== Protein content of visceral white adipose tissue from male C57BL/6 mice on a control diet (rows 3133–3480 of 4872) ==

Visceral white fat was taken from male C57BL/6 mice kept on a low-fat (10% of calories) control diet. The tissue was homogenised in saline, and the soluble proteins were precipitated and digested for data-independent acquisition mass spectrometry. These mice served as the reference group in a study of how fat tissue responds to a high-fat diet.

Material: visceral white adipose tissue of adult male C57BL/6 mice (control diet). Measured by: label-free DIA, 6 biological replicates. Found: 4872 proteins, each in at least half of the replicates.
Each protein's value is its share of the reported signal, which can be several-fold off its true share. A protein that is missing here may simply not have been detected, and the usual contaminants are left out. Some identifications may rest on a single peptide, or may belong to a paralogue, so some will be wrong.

NF-kappa-B inhibitor beta (Nfkbib): 20 ppm, found in 4 of 6
Protein-tyrosine kinase 2-beta (Ptk2b): 20 ppm, found in 5 of 6
Calcium/calmodulin-dependent protein kinase type 1 (Camk1): 20 ppm
Mannose-binding protein A (Mbl1): 20 ppm, found in 4 of 6
Nuclear autoantigenic sperm protein (Nasp): 20 ppm
Protein eva-1 homolog B (Eva1b): 20 ppm, found in 5 of 6
Protein FAM136A (Fam136a): 20 ppm, found in 3 of 6
Mannan-binding lectin serine protease 2 (Masp2): 20 ppm, found in 3 of 6
Translation initiation factor eIF2B subunit beta (Eif2b2): 20 ppm
E3 ubiquitin-protein ligase HECTD1 (Hectd1): 20 ppm
Ubiquitin carboxyl-terminal hydrolase 46 (Usp46/Usp12): 20 ppm
Probable arginine--tRNA ligase, mitochondrial (Rars2): 20 ppm
Serine/threonine-protein phosphatase 6 catalytic subunit (Ppp6c): 20 ppm
Serine/threonine-protein phosphatase CPPED1 (Cpped1): 20 ppm
Calcium/calmodulin-dependent protein kinase type II subunit gamma (Camk2g): 20 ppm
Caskin-2 (Caskin2): 20 ppm, found in 5 of 6
H(+)/Cl(-) exchange transporter 7 (Clcn7): 20 ppm
Sodium/myo-inositol cotransporter (Slc5a3): 20 ppm
Oxysterol-binding protein-related protein 8 (Osbpl8): 20 ppm
Dihydrofolate reductase (Dhfr): 20 ppm
Guided entry of tail-anchored proteins factor CAMLG (Camlg): 20 ppm, found in 5 of 6
Plexin-D1 (Plxnd1): 20 ppm
Mitochondrial fission regulator 1-like (Mtfr1l): 20 ppm
Serine/threonine-protein kinase MARK2 (Mark2): 20 ppm
Acyl-coenzyme A thioesterase 8 (Acot8): 20 ppm
cGMP-dependent 3',5'-cyclic phosphodiesterase (Pde2a): 20 ppm
1-phosphatidylinositol 4,5-bisphosphate phosphodiesterase gamma-1 (Plcg1): 20 ppm
ER degradation-enhancing alpha-mannosidase-like protein 3 (Edem3): 20 ppm
Nucleoporin Nup43 (Nup43): 20 ppm, found in 4 of 6
Dual specificity protein phosphatase 23 (Dusp23): 20 ppm
Charged multivesicular body protein 1B1 (Chmp1b1): 20 ppm, found in 3 of 6
Malonyl-CoA decarboxylase, mitochondrial (Mlycd): 20 ppm
NAD-capped RNA hydrolase NUDT12 (Nudt12): 20 ppm
Vesicle-associated membrane protein 2 (Vamp2): 20 ppm
Major facilitator superfamily domain-containing protein 10 (Mfsd10): 20 ppm
N(4)-(beta-N-acetylglucosaminyl)-L-asparaginase (Aga): 20 ppm
NmrA-like family domain-containing protein 1 (Nmral1): 20 ppm
Bcl-2 homologous antagonist/killer (Bak1): 20 ppm
Guanine nucleotide-binding protein G(I)/G(S)/G(O) subunit gamma-12 (Gng12): 20 ppm, found in 5 of 6
Mucosa-associated lymphoid tissue lymphoma translocation protein 1 homolog (Malt1): 20 ppm
Charged multivesicular body protein 3 (Chmp3): 20 ppm, found in 4 of 6
Nuclear pore complex protein Nup93 (Nup93): 20 ppm
Sec1 family domain-containing protein 2 (Scfd2): 20 ppm
Signal-induced proliferation-associated protein 1 (Sipa1): 20 ppm
WW domain-binding protein 11 (Wbp11): 20 ppm
Phosphatidylcholine-sterol acyltransferase (Lcat): 20 ppm, found in 4 of 6
Carboxypeptidase D (Cpd): 20 ppm
Fructose-2,6-bisphosphatase TIGAR (Tigar): 20 ppm
Caspase-6 (Casp6): 20 ppm
FERM and PDZ domain-containing protein 1 (Frmpd1): 20 ppm, found in 5 of 6
Receptor-interacting serine/threonine-protein kinase 1 (Ripk1): 20 ppm
Endoplasmic reticulum-Golgi intermediate compartment protein 3 (Ergic3): 20 ppm
V-type proton ATPase subunit D (Atp6v1d): 20 ppm
Syntaxin-16 (Stx16): 20 ppm
Ubiquinone biosynthesis O-methyltransferase, mitochondrial (Coq3): 20 ppm
E3 ubiquitin-protein ligase RNF14 (Rnf14): 20 ppm
Iron-sulfur cluster assembly factor IBA57, mitochondrial (Iba57): 20 ppm, found in 4 of 6
TLC domain-containing protein 1 (Tlcd1): 20 ppm, found in 4 of 6
Arf-GAP domain and FG repeat-containing protein 1 (Agfg1): 20 ppm, found in 5 of 6
WD repeat-containing protein 26 (Wdr26): 20 ppm
DNA-directed RNA polymerase II subunit RPB1 (Polr2a): 20 ppm
Solute carrier family 12 member 4 (Slc12a4): 20 ppm
Tropomyosin beta chain (Tpm2): 20 ppm
NF-kappa-B inhibitor-interacting Ras-like protein 2 (Nkiras2): 20 ppm, found in 5 of 6
Transportin-2 (Tnpo2): 20 ppm
Zinc finger protein-like 1 (Zfpl1): 20 ppm
Dual specificity mitogen-activated protein kinase kinase 2 (Map2k2): 20 ppm
Protein FAM98A (Fam98a): 20 ppm
Inactive C-alpha-formylglycine-generating enzyme 2 (Sumf2): 20 ppm
Large ribosomal subunit protein mL39 (Mrpl39): 20 ppm
Lipase maturation factor 2 (Lmf2): 20 ppm
Bcl2-associated agonist of cell death (Bad): 19 ppm
Poly [ADP-ribose] polymerase 1 (Parp1): 19 ppm
TBC1 domain family member 2B (Tbc1d2b): 19 ppm
ATP-binding cassette sub-family F member 2 (Abcf2): 19 ppm
Dual specificity mitogen-activated protein kinase kinase 4 (Map2k4): 19 ppm, found in 4 of 6
sn-1-specific diacylglycerol lipase ABHD11 (Abhd11): 19 ppm
Autophagy protein 5 (Atg5): 19 ppm
Phosphatidylinositol-3,5-bisphosphate 3-phosphatase MTMR2 (Mtmr2): 19 ppm
Myeloid leukemia factor 1 (Mlf1): 19 ppm, found in 3 of 6
Motile sperm domain-containing protein 2 (Mospd2): 19 ppm
NADH-ubiquinone oxidoreductase chain 4 (Mtnd4): 19 ppm
Geranylgeranyl transferase type-1 subunit beta (Pggt1b): 19 ppm
Large ribosomal subunit protein mL45 (Mrpl45): 19 ppm
Large subunit GTPase 1 homolog (Lsg1): 19 ppm
PDZ and LIM domain protein 2 (Pdlim2): 19 ppm
Glucocorticoid receptor (Nr3c1): 19 ppm
Double-stranded RNA-binding protein Staufen homolog 1 (Stau1): 19 ppm, found in 5 of 6
BRCA2 and CDKN1A-interacting protein (Bccip): 19 ppm, found in 5 of 6
Ubiquitin carboxyl-terminal hydrolase 15 (Usp15): 19 ppm
Importin-11 (Ipo11): 19 ppm
Arf-GAP domain and FG repeat-containing protein 2 (Agfg2): 19 ppm
Signal recognition particle subunit SRP54 (Srp54): 19 ppm
2-hydroxyacyl-CoA lyase 1 (Hacl1): 19 ppm
Tyrosine-protein kinase SYK (Syk): 19 ppm
Protein YIF1B (Yif1b): 19 ppm
Eukaryotic translation initiation factor 5B (Eif5b): 19 ppm
Gigaxonin (Gan): 19 ppm, found in 5 of 6
NPC intracellular cholesterol transporter 1 (Npc1): 19 ppm, found in 5 of 6
Pro-interleukin-16 (Il16): 19 ppm
DnaJ homolog subfamily C member 7 (Dnajc7): 19 ppm
Long-chain-fatty-acid--CoA ligase ACSBG1 (Acsbg1): 19 ppm, found in 4 of 6
CCA tRNA nucleotidyltransferase 1, mitochondrial (Trnt1): 19 ppm
Membrane progesterone receptor epsilon (Paqr9): 19 ppm
RNA transcription, translation and transport factor protein (RTRAF): 19 ppm
Syntaxin-8 (Stx8): 19 ppm
Gasdermin-E (Gsdme): 19 ppm
Plasmalemma vesicle-associated protein (Plvap): 19 ppm, found in 5 of 6
Large ribosomal subunit protein mL46 (Mrpl46): 19 ppm, found in 5 of 6
Cohesin subunit SA-3 (Stag3): 19 ppm, found in 4 of 6
Glycogen [starch] synthase, liver (Gys2): 19 ppm
RWD domain-containing protein 1 (Rwdd1): 19 ppm, found in 5 of 6
Eukaryotic translation initiation factor 4 gamma 3 (Eif4g3): 19 ppm
Protein kinase C delta type (Prkcd): 19 ppm
DNA-directed RNA polymerases I, II, and III subunit RPABC1 (Polr2e): 19 ppm, found in 4 of 6
Cysteine and glycine-rich protein 2 (Csrp2): 19 ppm
Disco-interacting protein 2 homolog A (Dip2a): 19 ppm
Tudor domain-containing protein 7 (Tdrd7): 19 ppm
NudC domain-containing protein 3 (Nudcd3): 19 ppm
Protein PBDC1 (Pbdc1): 19 ppm
Fibronectin type III domain-containing protein 3B (Fndc3b): 19 ppm, found in 4 of 6
Translation initiation factor eIF2B subunit epsilon (Eif2b5): 19 ppm
85/88 kDa calcium-independent phospholipase A2 (Pla2g6): 19 ppm
Ubiquitin carboxyl-terminal hydrolase 10 (Usp10): 19 ppm
[Pyruvate dehydrogenase (acetyl-transferring)] kinase isozyme 3, mitochondrial (Pdk3): 19 ppm
WD repeat-containing protein 81 (Wdr81): 19 ppm
Lathosterol oxidase (Sc5d): 19 ppm, found in 5 of 6
Prenylcysteine oxidase 1-like (Pcyox1l): 19 ppm
Striatin-interacting protein 1 (Strip1): 19 ppm, found in 4 of 6
Exportin-7 (Xpo7): 19 ppm
Procathepsin L (Ctsl): 19 ppm
Beta-arrestin-1 (Arrb1): 19 ppm
Protein IMPACT (Impact): 19 ppm, found in 5 of 6
TBC1 domain family member 5 (Tbc1d5): 19 ppm
Microtubule-associated protein 1B (Map1b): 19 ppm
Fibroleukin (Fgl2): 19 ppm, found in 4 of 6
Mannose-6-phosphate isomerase (Mpi): 19 ppm
Reticulophagy regulator 2 (Retreg2): 19 ppm
Structural maintenance of chromosomes protein 1A (Smc1a): 19 ppm
Protein transport protein Sec23B (Sec23b): 19 ppm
Collagen alpha-1(XII) chain (Col12a1): 19 ppm
Apoptosis regulator BAX (Bax): 19 ppm, found in 5 of 6
LanC-like protein 2 (Lancl2): 19 ppm
Serum amyloid A-4 protein (Saa4): 19 ppm
SH3 domain-containing kinase-binding protein 1 (Sh3kbp1): 19 ppm
Ubiquitin carboxyl-terminal hydrolase 39 (Usp39): 19 ppm, found in 5 of 6
Cathepsin S (Ctss): 19 ppm, found in 5 of 6
Ubiquitin carboxyl-terminal hydrolase 24 (Usp24): 19 ppm
Protein arginine methyltransferase NDUFAF7, mitochondrial (Ndufaf7): 19 ppm
U5 small nuclear ribonucleoprotein 40 kDa protein (Snrnp40): 19 ppm, found in 5 of 6
DENN domain-containing protein 2D (Dennd2d): 19 ppm
Pleckstrin homology-like domain family B member 1 (Phldb1): 19 ppm
Spliceosome associated factor 3, U4/U6 recycling protein (Sart3): 19 ppm
U4/U6 small nuclear ribonucleoprotein Prp4 (Prpf4): 19 ppm
Threonine synthase-like 1 (Thnsl1): 19 ppm, found in 5 of 6
Programmed cell death protein 5 (Pdcd5): 19 ppm
Arf-GAP with dual PH domain-containing protein 2 (Adap2): 19 ppm
NADH dehydrogenase [ubiquinone] 1 alpha subcomplex assembly factor 3 (Ndufaf3): 19 ppm
YTH domain-containing family protein 3 (Ythdf3): 19 ppm, found in 4 of 6
Junction plakoglobin (Jup): 18 ppm
Chromodomain-helicase-DNA-binding protein 4 (Chd4): 18 ppm
CAP-Gly domain-containing linker protein 1 (Clip1): 18 ppm
Cerebral cavernous malformations protein 2 homolog (Ccm2): 18 ppm
Ig heavy chain V-III region E109 (P01798): 18 ppm, found in 3 of 6
Ceramide synthase 4 (Cers4): 18 ppm
Protein CREG1 (Creg1): 18 ppm, found in 5 of 6
YTH domain-containing family protein 2 (Ythdf2): 18 ppm
F-box only protein 7 (Fbxo7): 18 ppm
Uncharacterized protein FLJ45252 homolog (Q6PIU9): 18 ppm
Alpha-1,6-mannosyl-glycoprotein 2-beta-N-acetylglucosaminyltransferase (Mgat2): 18 ppm, found in 5 of 6
Probable E3 ubiquitin-protein ligase IRF2BPL (Irf2bpl): 18 ppm
Alpha-amylase 1 (Amy1): 18 ppm
[F-actin]-monooxygenase MICAL1 (Mical1): 18 ppm
Nucleolar protein 58 (Nop58): 18 ppm, found in 5 of 6
U6 snRNA-associated Sm-like protein LSm5 (Lsm5): 18 ppm, found in 4 of 6
Ribosome-releasing factor 2, mitochondrial (Gfm2): 18 ppm
Small ribosomal subunit protein mS27 (Mrps27): 18 ppm
Ubiquitin-conjugating enzyme E2 R1 (Cdc34): 18 ppm
Mitochondrial thiamine pyrophosphate carrier (Slc25a19): 18 ppm
FUN14 domain-containing protein 2 (Fundc2): 18 ppm
Phosducin-like protein 3 (Pdcl3): 18 ppm
Guanylate cyclase soluble subunit beta-1 (Gucy1b1): 18 ppm
Nuclear pore complex protein Nup107 (Nup107): 18 ppm
Putative phospholipase B-like 2 (Plbd2): 18 ppm
Switch-associated protein 70 (Swap70): 18 ppm
Plasminogen receptor (KT) (Plgrkt): 18 ppm, found in 5 of 6
ERI1 exoribonuclease 3 (Eri3): 18 ppm, found in 3 of 6
SEC14 domain and spectrin repeat-containing protein 1 (Sestd1): 18 ppm, found in 3 of 6
Tryptase beta-2 (Tpsb2): 18 ppm
Ubiquitin carboxyl-terminal hydrolase 7 (Usp7): 18 ppm
Protein OS-9 (Os9): 18 ppm, found in 4 of 6
HCLS1-binding protein 3 (Hs1bp3): 18 ppm
NAD kinase (Nadk): 18 ppm, found in 5 of 6
Protein PRRC2C (Prrc2c): 18 ppm
Progranulin (Grn): 18 ppm
ATP-dependent zinc metalloprotease YME1L1 (Yme1l1): 18 ppm
Hepatocyte growth factor activator serine protease (Hgfac): 18 ppm
N-acylglucosamine 2-epimerase (Renbp): 18 ppm
Protein enabled homolog (Enah): 18 ppm
Dual specificity mitogen-activated protein kinase kinase 3 (Map2k3): 18 ppm
Peptidyl-prolyl cis-trans isomerase FKBP10 (Fkbp10): 18 ppm
Caspase-9 (Casp9): 18 ppm
STAM-binding protein (Stambp): 18 ppm
Coiled-coil domain-containing protein 22 (Ccdc22): 18 ppm
Oxygen-dependent coproporphyrinogen-III oxidase, mitochondrial (Cpox): 18 ppm
Beta-1,3-galactosyltransferase 2 (B3galt2): 18 ppm
FGGY carbohydrate kinase domain-containing protein (Fggy): 18 ppm
N-terminal kinase-like protein (Scyl1): 18 ppm, found in 5 of 6
Aspartate dehydrogenase domain-containing protein (Aspdh): 18 ppm, found in 4 of 6
Coatomer subunit zeta-2 (Copz2): 18 ppm
Peroxisomal membrane protein 2 (Pxmp2): 18 ppm
[Pyruvate dehydrogenase (acetyl-transferring)] kinase isozyme 2, mitochondrial (Pdk2): 18 ppm
Receptor-type tyrosine-protein phosphatase F (Ptprf): 18 ppm
Ras-related protein Rab-4B (Rab4b): 18 ppm
Choline/ethanolamine kinase (Chkb): 18 ppm
Histone-binding protein RBBP7 (Rbbp7): 18 ppm
Exocyst complex component 7 (Exoc7): 18 ppm
Glycylpeptide N-tetradecanoyltransferase 2 (Nmt2): 18 ppm
Sideroflexin-2 (Sfxn2): 18 ppm, found in 3 of 6
Elongator complex protein 2 (Elp2): 18 ppm
Peroxisomal 2,4-dienoyl-CoA reductase [(3E)-enoyl-CoA-producing] (Decr2): 18 ppm
Microtubule-associated protein 1A (Map1a): 18 ppm
Torsin-1A-interacting protein 1 (Tor1aip1): 18 ppm
ELKS/Rab6-interacting/CAST family member 1 (Erc1): 18 ppm
Nuclear pore complex protein Nup155 (Nup155): 18 ppm
Multiple PDZ domain protein (Mpdz): 18 ppm
Coiled-coil domain-containing protein 93 (Ccdc93): 18 ppm
Serine dehydratase-like (Sdsl): 18 ppm, found in 5 of 6
Tubulin-specific chaperone cofactor E-like protein (Tbcel): 18 ppm
Synaptojanin-2-binding protein (Synj2bp): 18 ppm
Large ribosomal subunit protein mL65 (Mrps30): 18 ppm
Sequestosome-1 (Sqstm1): 18 ppm
Nuclear transcription factor Y subunit gamma (Nfyc): 18 ppm, found in 4 of 6
Equilibrative nucleoside transporter 3 (Slc29a3): 18 ppm
Integral membrane protein 2B (Itm2b): 18 ppm
Dolichol kinase (Dolk): 18 ppm
Protein Red (Ik): 18 ppm
SH2B adapter protein 2 (Sh2b2): 18 ppm, found in 5 of 6
Polyamine deacetylase HDAC10 (Hdac10): 18 ppm
Myeloid leukemia factor 2 (Mlf2): 18 ppm, found in 5 of 6
N-terminal Xaa-Pro-Lys N-methyltransferase 1 (Ntmt1): 18 ppm
Caspase-8 (Casp8): 18 ppm, found in 5 of 6
Bifunctional UDP-N-acetylglucosamine 2-epimerase/N-acetylmannosamine kinase (Gne): 18 ppm
Phosphatidylinositol-3,5-bisphosphate 3-phosphatase MTMR3 (Mtmr3): 18 ppm, found in 5 of 6
Small ribosomal subunit protein mS39 (Ptcd3): 18 ppm
Cyclin-dependent kinase 4 (Cdk4): 17 ppm, found in 5 of 6
Complement component 1 Q subcomponent-binding protein, mitochondrial (C1qbp): 17 ppm, found in 5 of 6
Haloacid dehalogenase-like hydrolase domain-containing protein 3 (Hdhd3): 17 ppm
U6 snRNA-associated Sm-like protein LSm8 (Lsm8): 17 ppm
Protein dpy-30 homolog (Dpy30): 17 ppm
Insulin-like growth factor-binding protein 7 (Igfbp7): 17 ppm
Serine/threonine-protein phosphatase 6 regulatory subunit 3 (Ppp6r3): 17 ppm
Serine/threonine-protein kinase MRCK alpha (Cdc42bpa): 17 ppm
Interleukin-1 receptor-associated kinase 4 (Irak4): 17 ppm
BUB3-interacting and GLEBS motif-containing protein ZNF207 (Znf207): 17 ppm, found in 4 of 6
RAB11-binding protein RELCH (Relch): 17 ppm
Formin-binding protein 1 (Fnbp1): 17 ppm, found in 5 of 6
Glucose-6-phosphatase 3 (G6pc3): 17 ppm
Conserved oligomeric Golgi complex subunit 7 (Cog7): 17 ppm, found in 5 of 6
Neurofibromin (Nf1): 17 ppm
Zinc finger CCCH-type antiviral protein 1 (Zc3hav1): 17 ppm, found in 5 of 6
RUS family member 1 (Rusf1): 17 ppm
Flap endonuclease 1 (Fen1): 17 ppm, found in 5 of 6
E3 ubiquitin-protein ligase TRIM65 (Trim65): 17 ppm, found in 4 of 6
Sodium bicarbonate cotransporter 3 (Slc4a7): 17 ppm
Cullin-4A (Cul4a): 17 ppm
Protein argonaute-2 (Ago2): 17 ppm
D-aminoacyl-tRNA deacylase 2 (Dtd2): 17 ppm
Fibulin-2 (Fbln2): 17 ppm
Baculoviral IAP repeat-containing protein 1b (Naip2): 17 ppm, found in 4 of 6
Equilibrative nucleobase transporter 1 (Slc43a3): 17 ppm
Plakophilin-4 (Pkp4): 17 ppm, found in 5 of 6
Protein transport protein Sec61 subunit gamma (Sec61g): 17 ppm, found in 5 of 6
Arf-GAP with coiled-coil, ANK repeat and PH domain-containing protein 2 (Acap2): 17 ppm
Vacuolar protein sorting-associated protein 8 homolog (Vps8): 17 ppm, found in 5 of 6
Protein phosphatase 1G (Ppm1g): 17 ppm
Dihydroorotate dehydrogenase (quinone), mitochondrial (Dhodh): 17 ppm
Ribosomal protein S6 kinase beta-1 (Rps6kb1): 17 ppm, found in 5 of 6
Ubiquitin conjugation factor E4 B (Ube4b): 17 ppm
Cyclin-dependent kinase 5 (Cdk5): 17 ppm
O-phosphoseryl-tRNA(Sec) selenium transferase (Sepsecs): 17 ppm
Astrocytic phosphoprotein PEA-15 (Pea15): 17 ppm
Nuclear distribution protein nudE homolog 1 (Nde1): 17 ppm
CKLF-like MARVEL transmembrane domain-containing protein 6 (Cmtm6): 17 ppm, found in 5 of 6
Mitochondrial import inner membrane translocase subunit Tim29 (Timm29): 17 ppm
U6 snRNA-associated Sm-like protein LSm1 (Lsm1): 17 ppm
Serine/threonine-protein kinase TAO1 (Taok1): 17 ppm
Syntaxin-binding protein 1 (Stxbp1): 17 ppm
Nuclear pore glycoprotein p62 (Nup62): 17 ppm
Secernin-2 (Scrn2): 17 ppm
N-alpha-acetyltransferase 50 (Naa50): 17 ppm
Hsp70-binding protein 1 (Hspbp1): 17 ppm
Membrane-associated phosphatidylinositol transfer protein 1 (Pitpnm1): 17 ppm, found in 5 of 6
Arylamine N-acetyltransferase 2 (Nat2): 17 ppm
Mitochondrial Rho GTPase 2 (Rhot2): 17 ppm
Ubiquitin-conjugating enzyme E2 Q1 (Ube2q1): 17 ppm, found in 5 of 6
Selenocysteine lyase (Scly): 17 ppm, found in 5 of 6
Guanine nucleotide exchange factor MSS4 (Rabif): 17 ppm, found in 5 of 6
COMM domain-containing protein 9 (Commd9): 17 ppm
Rab GTPase-activating protein 1 (Rabgap1): 17 ppm, found in 5 of 6
Cytochrome c oxidase assembly protein COX20, mitochondrial (Cox20): 17 ppm, found in 5 of 6
Nucleolar and coiled-body phosphoprotein 1 (Nolc1): 17 ppm
ADP-ribosylation factor GTPase-activating protein 1 (Arfgap1): 17 ppm, found in 5 of 6
ATP synthase F(0) complex subunit j, mitochondrial (Atp5mj): 16 ppm, found in 3 of 6
Mitochondrial import inner membrane translocase subunit Tim13 (Timm13): 16 ppm, found in 4 of 6
E3 SUMO-protein ligase RanBP2 (Ranbp2): 16 ppm
Large ribosomal subunit protein mL37 (Mrpl37): 16 ppm
Nesprin-2 (Syne2): 16 ppm
2',3'-cyclic-nucleotide 3'-phosphodiesterase (Cnp): 16 ppm
Nuclear pore complex protein Nup54 (Nup54): 16 ppm
BCL2/adenovirus E1B 19 kDa protein-interacting protein 2 (Bnip2): 16 ppm
Chromobox protein homolog 3 (Cbx3): 16 ppm
ATP-binding cassette sub-family B member 10, mitochondrial (Abcb10): 16 ppm
Microtubule-associated protein RP/EB family member 3 (Mapre3): 16 ppm, found in 4 of 6
Brefeldin A-inhibited guanine nucleotide-exchange protein 2 (Arfgef2): 16 ppm
Neprilysin (Mme): 16 ppm
Protein diaphanous homolog 1 (Diaph1): 16 ppm
Delta-1-pyrroline-5-carboxylate synthase (Aldh18a1): 16 ppm
Iron-sulfur cluster assembly enzyme ISCU (Iscu): 16 ppm
LIM and cysteine-rich domains protein 1 (Lmcd1): 16 ppm
Non-lysosomal glucosylceramidase (Gba2): 16 ppm
DNA replication licensing factor MCM2 (Mcm2): 16 ppm, found in 5 of 6
Exportin-T (Xpot): 16 ppm
Methionine aminopeptidase 1 (Metap1): 16 ppm
CTP synthase 1 (Ctps1): 16 ppm
Protein ZNRD2 (Znrd2): 16 ppm, found in 4 of 6
[Pyruvate dehydrogenase [acetyl-transferring]]-phosphatase 1, mitochondrial (Pdp1): 16 ppm
Pleckstrin (Plek): 16 ppm, found in 5 of 6
Selenocysteine-specific elongation factor (Eefsec): 16 ppm
Ras-related protein Rab-13 (Rab13): 16 ppm, found in 5 of 6
Protein phosphatase 1H (Ppm1h): 16 ppm, found in 5 of 6
Cytosolic arginine sensor for mTORC1 subunit 1 (Castor1): 16 ppm
Thymosin beta-10 (Tmsb10): 16 ppm, found in 4 of 6
Kielin/chordin-like protein (Kcp): 16 ppm, found in 3 of 6
Paraspeckle component 1 (Pspc1): 16 ppm
GTP-binding protein 1 (Gtpbp1): 16 ppm
Aladin (Aaas): 16 ppm
Cell death regulator Aven (Aven): 16 ppm, found in 5 of 6
GDP-Man:Man(3)GlcNAc(2)-PP-Dol alpha-1,2-mannosyltransferase (Alg11): 16 ppm
Protein TOPAZ1 (Topaz1): 16 ppm, found in 4 of 6
WD40 repeat-containing protein SMU1 (Smu1): 16 ppm
Mitogen-activated protein kinase 8 (Mapk8): 16 ppm, found in 5 of 6
Intersectin-1 (Itsn1): 16 ppm
Sideroflexin-5 (Sfxn5): 16 ppm
Transcobalamin-2 (Tcn2): 16 ppm
Lysocardiolipin acyltransferase 1 (Lclat1): 16 ppm, found in 5 of 6
Mannose-binding protein C (Mbl2): 16 ppm
CDP-diacylglycerol--glycerol-3-phosphate 3-phosphatidyltransferase, mitochondrial (Pgs1): 16 ppm, found in 5 of 6